# Protein abundance in human HCT-116 colorectal cancer cells [1-239 of 5753]

HCT-116 is a human colorectal carcinoma cell line widely used in cancer research. The cells were transfected with a non-targeting control or with RNAs directed at either the full-length HMGN3 transcript or its exon-6-skipped form, a splice variant the study links to colorectal cancer growth, using the RNA-targeting CRISPR-RfxCas13d system. The conditions were pooled here to give a general picture of the whole-cell protein content of this line.

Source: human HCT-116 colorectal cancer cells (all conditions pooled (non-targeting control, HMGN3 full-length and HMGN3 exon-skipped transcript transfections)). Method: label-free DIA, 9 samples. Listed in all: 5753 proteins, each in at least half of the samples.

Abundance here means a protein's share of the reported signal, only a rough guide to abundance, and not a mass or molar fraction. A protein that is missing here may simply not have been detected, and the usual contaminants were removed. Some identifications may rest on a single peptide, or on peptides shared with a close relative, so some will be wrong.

* H4C16 — 3.7%
* S100A6 – Protein S100-A6 — 1.4%
* PKM – Pyruvate kinase PKM — 1.1%
* GAPDH – Glyceraldehyde-3-phosphate dehydrogenase — 0.94%
* HNRNPA2B1 – Heterogeneous nuclear ribonucleoproteins A2/B1 — 0.87%
* HSPE1 – 10 kDa heat shock protein, mitochondrial — 0.79%
* HSPD1 – 60 kDa heat shock protein, mitochondrial — 0.77%
* ENO1 – Alpha-enolase — 0.74%
* LDHA – L-lactate dehydrogenase A chain — 0.65%
* NCL – Nucleolin — 0.63%
* RPS25 – Small ribosomal subunit protein eS25 — 0.63%
* HSPA8 – Heat shock cognate 71 kDa protein — 0.57%
* EEF2 – Elongation factor 2 — 0.56%
* PRDX1 – Peroxiredoxin-1 — 0.51%
* HSPA5 – Endoplasmic reticulum chaperone BiP — 0.5%
* YWHAZ – 14-3-3 protein zeta/delta — 0.49%
* HSP90AB1 – Heat shock protein HSP 90-beta — 0.48%
* ATP5F1A – ATP synthase F(1) complex subunit alpha, mitochondrial — 0.45%
* KRT18 – Keratin, type I cytoskeletal 18 — 0.4%
* EZR – Ezrin — 0.39%
* RAN – GTP-binding nuclear protein Ran — 0.38%
* TMSB10 – Thymosin beta-10 — 0.36%
* NPM1 – Nucleophosmin — 0.35%
* RPLP2 – Large ribosomal subunit protein P2 — 0.35%
* HSP90AA1 – Heat shock protein HSP 90-alpha — 0.35%
* RPL27A – Large ribosomal subunit protein uL15 — 0.34%
* TPI1 – Triosephosphate isomerase — 0.34%
* ALDOA – Fructose-bisphosphate aldolase A — 0.32%
* SLC25A3 – Solute carrier family 25 member 3 — 0.32%
* RPL31 – Large ribosomal subunit protein eL31 — 0.31%
* PPIA – Peptidyl-prolyl cis-trans isomerase A — 0.31%
* PTMA – Prothymosin alpha — 0.3%
* HNRNPD – Heterogeneous nuclear ribonucleoprotein D0 — 0.29%
* RPL13 – Large ribosomal subunit protein eL13 — 0.28%
* LMNA – Prelamin-A/C — 0.28%
* HNRNPK – Heterogeneous nuclear ribonucleoprotein K — 0.27%
* LDHB – L-lactate dehydrogenase B chain — 0.27%
* RPS6 – Small ribosomal subunit protein eS6 — 0.26%
* ANXA2 – Annexin A2 — 0.26%
* LGALS1 – Galectin-1 — 0.26%
* ATP5F1B – ATP synthase F(1) complex subunit beta, mitochondrial — 0.26%
* RPL6 – Large ribosomal subunit protein eL6 — 0.25%
* ANXA5 – Annexin A5 — 0.25%
* HSP90B1 – Endoplasmin — 0.25%
* MIF – Macrophage migration inhibitory factor — 0.25%
* RTN4 – Reticulon-4 — 0.25%
* P4HB – Protein disulfide-isomerase — 0.25%
* RPS13 – Small ribosomal subunit protein uS15 — 0.24%
* FASN – Fatty acid synthase — 0.24%
* RPS3 – Small ribosomal subunit protein uS3 — 0.24%
* STIP1 – Stress-induced-phosphoprotein 1 — 0.23%
* TUFM – Elongation factor Tu, mitochondrial — 0.23%
* RPL29 – Large ribosomal subunit protein eL29 — 0.23%
* RPL10A – Large ribosomal subunit protein uL1 — 0.23%
* RPL7A – Large ribosomal subunit protein eL8 — 0.23%
* CCT8 – T-complex protein 1 subunit theta — 0.23%
* PRDX3 – Thioredoxin-dependent peroxide reductase, mitochondrial — 0.23%
* HNRNPU – Heterogeneous nuclear ribonucleoprotein U — 0.23%
* RPL11 – Large ribosomal subunit protein uL5 — 0.22%
* PDIA3 – Protein disulfide-isomerase A3 — 0.22%
* RPL19 – Large ribosomal subunit protein eL19 — 0.21%
* HSPA9 – Stress-70 protein, mitochondrial — 0.21%
* S100A11 – Protein S100-A11 — 0.21%
* (Bos — 0.21%
* RPL3 – Large ribosomal subunit protein uL3 — 0.21%
* HSPB1 – Heat shock protein beta-1 — 0.2%
* RPL8 – Large ribosomal subunit protein uL2 — 0.2%
* H1-0 – Histone H1.0 — 0.2%
* CPOX – Oxygen-dependent coproporphyrinogen-III oxidase, mitochondrial — 0.2%
* IMPDH2 – Inosine-5'-monophosphate dehydrogenase 2 — 0.2%
* RPS15A – Small ribosomal subunit protein uS8 — 0.19%
* RPS14 – Small ribosomal subunit protein uS11 — 0.19%
* HNRNPA1 – Heterogeneous nuclear ribonucleoprotein A1 — 0.19%
* RPL23 – Large ribosomal subunit protein uL14 — 0.19%
* PCNA – Proliferating cell nuclear antigen — 0.18%
* PRDX6 – Peroxiredoxin-6 — 0.18%
* RPS18 – Small ribosomal subunit protein uS13 — 0.18%
* ANXA1 – Annexin A1 — 0.18%
* CCT4 – T-complex protein 1 subunit delta — 0.18%
* TKT – Transketolase — 0.17%
* MDH2 – Malate dehydrogenase, mitochondrial — 0.17%
* RPL14 – Large ribosomal subunit protein eL14 — 0.17%
* RPL35A – Large ribosomal subunit protein eL33 — 0.17%
* RPL5 – Large ribosomal subunit protein uL18 — 0.16%
* HMGA1 – High mobility group protein HMG-I/HMG-Y — 0.16%
* HNRNPM – Heterogeneous nuclear ribonucleoprotein M — 0.16%
* PPIB – Peptidyl-prolyl cis-trans isomerase B — 0.16%
* RPL15 – Large ribosomal subunit protein eL15 — 0.16%
* RPL18 – Large ribosomal subunit protein eL18 — 0.16%
* RPL23A – Large ribosomal subunit protein uL23 — 0.16%
* RPS2 – Small ribosomal subunit protein uS5 — 0.16%
* CCT2 – T-complex protein 1 subunit beta — 0.15%
* KHSRP – Far upstream element-binding protein 2 — 0.15%
* CCT3 – T-complex protein 1 subunit gamma — 0.15%
* PSAP – Prosaposin — 0.15%
* RPL7 – Large ribosomal subunit protein uL30 — 0.14%
* SFPQ – Splicing factor, proline- and glutamine-rich — 0.14%
* CLIC1 – Chloride intracellular channel protein 1 — 0.14%
* PFN1 – Profilin-1 — 0.14%
* RPL12 – Large ribosomal subunit protein uL11 — 0.14%
* DHX9 – ATP-dependent RNA helicase A — 0.14%
* H1-2 – Histone H1.2 — 0.14%
* RPL4 – Large ribosomal subunit protein uL4 — 0.14%
* RPL27 – Large ribosomal subunit protein eL27 — 0.14%
* ANP32A – Acidic leucine-rich nuclear phosphoprotein 32 family member A — 0.14%
* RPS19 – Small ribosomal subunit protein eS19 — 0.14%
* PHB2 – Prohibitin-2 — 0.14%
* RPS28 – Small ribosomal subunit protein eS28 — 0.13%
* RPS12 – Small ribosomal subunit protein eS12 — 0.13%
* FBL – rRNA 2'-O-methyltransferase fibrillarin — 0.13%
* EEF1G – Elongation factor 1-gamma — 0.13%
* GANAB – Neutral alpha-glucosidase AB — 0.13%
* XRCC6 – X-ray repair cross-complementing protein 6 — 0.13%
* PHB1 – Prohibitin 1 — 0.13%
* DPYSL5 – Dihydropyrimidinase-related protein 5 — 0.13%
* RPS7 – Small ribosomal subunit protein eS7 — 0.13%
* FUBP1 – Far upstream element-binding protein 1 — 0.13%
* RPL35 – Large ribosomal subunit protein uL29 — 0.13%
* NME2P1 – Putative nucleoside diphosphate kinase — 0.13%
* PDIA4 – Protein disulfide-isomerase A4 — 0.13%
* AKAP12 – A-kinase anchor protein 12 — 0.12%
* RPL28 – Large ribosomal subunit protein eL28 — 0.12%
* CCT7 – T-complex protein 1 subunit eta — 0.12%
* RPS5 – Small ribosomal subunit protein uS7 — 0.12%
* FSCN1 – Fascin — 0.12%
* RPS9 – Small ribosomal subunit protein uS4 — 0.12%
* AK2 – Adenylate kinase 2, mitochondrial — 0.12%
* SLC25A5 – ADP/ATP translocase 2 — 0.12%
* SHMT2 – Serine hydroxymethyltransferase, mitochondrial — 0.12%
* SSBP1 – Single-stranded DNA-binding protein, mitochondrial — 0.12%
* PCBP1 – Poly(rC)-binding protein 1 — 0.12%
* HNRNPF – Heterogeneous nuclear ribonucleoprotein F — 0.12%
* PTBP1 – Polypyrimidine tract-binding protein 1 — 0.12%
* CDC37 – Hsp90 co-chaperone Cdc37 — 0.11%
* HNRNPL – Heterogeneous nuclear ribonucleoprotein L — 0.11%
* CANX – Calnexin — 0.11%
* EIF4B – Eukaryotic translation initiation factor 4B — 0.11%
* TCP1 – T-complex protein 1 subunit alpha — 0.11%
* LMNB1 – Lamin-B1 — 0.11%
* MYL6 – Myosin light polypeptide 6 — 0.11%
* EEF1D – Elongation factor 1-delta — 0.11%
* TRAP1 – Heat shock protein 75 kDa, mitochondrial — 0.11%
* TRIM28 – Transcription intermediary factor 1-beta — 0.11%
* CCT5 – T-complex protein 1 subunit epsilon — 0.11%
* RPS3A – Small ribosomal subunit protein eS1 — 0.11%
* MT-CO2 – Cytochrome c oxidase subunit 2 — 0.11%
* YWHAG – 14-3-3 protein gamma — 0.11%
* TMPO — 0.11%
* CLTC – Clathrin heavy chain 1 — 0.11%
* FAU – Ubiquitin-like FUBI-ribosomal protein eS30 fusion protein — 0.11%
* RPL22 – Large ribosomal subunit protein eL22 — 0.11%
* PAICS – Bifunctional phosphoribosylaminoimidazole carboxylase/phosphoribosylaminoimidazole succinocarboxamide synthetase — 0.11%
* S100A10 – Protein S100-A10 — 0.11%
* FEN1 – Flap endonuclease 1 — 0.1%
* EIF4A1 – Eukaryotic initiation factor 4A-I — 0.1%
* HNRNPC – Heterogeneous nuclear ribonucleoproteins C1/C2 — 0.1%
* RACK1 – Small ribosomal subunit protein RACK1 — 0.1%
* CALR – Calreticulin — 0.1%
* LRRC59 – Leucine-rich repeat-containing protein 59 — 0.1%
* AHCY – Adenosylhomocysteinase — 0.1%
* SOD1 – Superoxide dismutase [Cu-Zn] — 0.1%
* GLO1 – Lactoylglutathione lyase — 0.1%
* VDAC2 – Non-selective voltage-gated ion channel VDAC2 — 0.1%
* SFN – 14-3-3 protein sigma — 0.1%
* OAT – Ornithine aminotransferase, mitochondrial — 0.1%
* RPL17 – Large ribosomal subunit protein uL22 — 0.099%
* PARP1 – Poly [ADP-ribose] polymerase 1 — 0.099%
* ARHGDIA – Rho GDP-dissociation inhibitor 1 — 0.099%
* STMN1 – Stathmin — 0.097%
* ILF3 – Interleukin enhancer-binding factor 3 — 0.096%
* HINT1 – Adenosine 5'-monophosphoramidase HINT1 — 0.096%
* TALDO1 – Transaldolase — 0.096%
* RPL30 – Large ribosomal subunit protein eL30 — 0.096%
* ETFB – Electron transfer flavoprotein subunit beta — 0.095%
* GRPEL1 – GrpE protein homolog 1, mitochondrial — 0.095%
* HSPH1 – Heat shock protein 105 kDa — 0.095%
* YWHAQ – 14-3-3 protein theta — 0.095%
* STOML2 – Stomatin-like protein 2, mitochondrial — 0.095%
* RPL32 – Large ribosomal subunit protein eL32 — 0.094%
* BSG – Basigin — 0.094%
* RPS8 – Small ribosomal subunit protein eS8 — 0.093%
* DDX5 – Probable ATP-dependent RNA helicase DDX5 — 0.093%
* PGK1 – Phosphoglycerate kinase 1 — 0.092%
* JPT1 – Jupiter microtubule associated homolog 1 — 0.091%
* SARNP – SAP domain-containing ribonucleoprotein — 0.091%
* EIF6 – Eukaryotic translation initiation factor 6 — 0.091%
* CLTA – Clathrin light chain A — 0.091%
* YBX1 – Y-box-binding protein 1 — 0.09%
* ALYREF – THO complex subunit 4 — 0.09%
* RPS11 – Small ribosomal subunit protein uS17 — 0.09%
* GPI – Glucose-6-phosphate isomerase — 0.089%
* CCT6A – T-complex protein 1 subunit zeta — 0.089%
* NASP – Nuclear autoantigenic sperm protein — 0.088%
* MAGEB2 – Melanoma-associated antigen B2 — 0.088%
* TXN – Thioredoxin — 0.088%
* MRPL12 – Large ribosomal subunit protein bL12m — 0.087%
* PLEC – Plectin — 0.087%
* GSTO1 – Glutathione S-transferase omega-1 — 0.086%
* COX4I1 – Cytochrome c oxidase subunit 4 isoform 1, mitochondrial — 0.085%
* FUS – RNA-binding protein FUS — 0.084%
* FABP5 – Fatty acid-binding protein 5 — 0.084%
* RPS20 – Small ribosomal subunit protein uS10 — 0.084%
* ATP5F1D – ATP synthase F(1) complex subunit delta, mitochondrial — 0.084%
* KHDRBS1 – KH domain-containing, RNA-binding, signal transduction-associated protein 1 — 0.084%
* RPL10 – Large ribosomal subunit protein uL16 — 0.082%
* ATP5PD – ATP synthase peripheral stalk subunit d, mitochondrial — 0.082%
* EIF4A3 – Eukaryotic initiation factor 4A-III — 0.082%
* CSE1L – Exportin-2 — 0.081%
* SORD – Sorbitol dehydrogenase — 0.081%
* H2AC21 – Histone H2A type 2-B — 0.08%
* RPS15 – Small ribosomal subunit protein uS19 — 0.08%
* UBA1 – Ubiquitin-like modifier-activating enzyme 1 — 0.08%
* NUDC – Nuclear migration protein nudC — 0.08%
* SERBP1 – SERPINE1 mRNA-binding protein 1 — 0.08%
* RPL34 – Large ribosomal subunit protein eL34 — 0.079%
* DDB1 – DNA damage-binding protein 1 — 0.079%
* LAMP1 – Lysosome-associated membrane glycoprotein 1 — 0.079%
* CYB5B – Cytochrome b5 type B — 0.079%
* RPS23 – Small ribosomal subunit protein uS12 — 0.079%
* COX5A – Cytochrome c oxidase subunit 5A, mitochondrial — 0.079%
* TPT1 – Translationally-controlled tumor protein — 0.078%
* AHNAK – Neuroblast differentiation-associated protein AHNAK — 0.078%
* SLC2A1 – Solute carrier family 2, facilitated glucose transporter member 1 — 0.078%
* ACTR2 – Actin-related protein 2 — 0.077%
* LRPPRC – Leucine-rich PPR motif-containing protein, mitochondrial — 0.076%
* CKB – Creatine kinase B-type — 0.076%
* FDPS – Farnesyl pyrophosphate synthase — 0.076%
* PCBP2 – Poly(rC)-binding protein 2 — 0.076%
* NOLC1 – Nucleolar and coiled-body phosphoprotein 1 — 0.075%
* MTHFD2 – Bifunctional methylenetetrahydrofolate dehydrogenase/cyclohydrolase, mitochondrial — 0.075%
* RPS21 – Small ribosomal subunit protein eS21 — 0.074%
* EIF4G1 – Eukaryotic translation initiation factor 4 gamma 1 — 0.074%
* RAB7A – Ras-related protein Rab-7a — 0.073%
* PA2G4 – Proliferation-associated protein 2G4 — 0.073%
* CS – Citrate synthase, mitochondrial — 0.073%
* MATR3 – Matrin-3 — 0.073%
* RPL24 – Large ribosomal subunit protein eL24 — 0.072%
* MSH6 – DNA mismatch repair protein Msh6 — 0.072%
* TOP1 – DNA topoisomerase 1 — 0.072%

The most abundant proteins are those expected of a fast-growing cultured cell: glycolytic enzymes (PKM, GAPDH, ENO1, LDHA, TPI1, ALDOA), mitochondrial and cytosolic chaperones (HSPD1, HSPE1, HSPA8, HSP90AB1) and many ribosomal proteins. Keratin 18 near the top reflects the epithelial origin of the line.